Title: UBE3A – Ubiquitin-protein ligase E3A, Macaca fascicularis

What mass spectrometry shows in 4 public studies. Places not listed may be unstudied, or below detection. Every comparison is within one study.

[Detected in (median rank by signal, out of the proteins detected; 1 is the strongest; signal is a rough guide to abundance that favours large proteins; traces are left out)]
- sperm  #930 of 1500 (1 study)
- cerebral cortex  #2200 of 5300 (1 study)
- spinal cord  #2500 of 5200 (1 study)
- liver  #2400 of 4300 (1 study)

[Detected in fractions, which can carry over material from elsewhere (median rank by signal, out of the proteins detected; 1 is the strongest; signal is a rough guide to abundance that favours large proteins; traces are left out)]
- cerebral cortex, synaptosomes  #1000 of 7900 (1 study)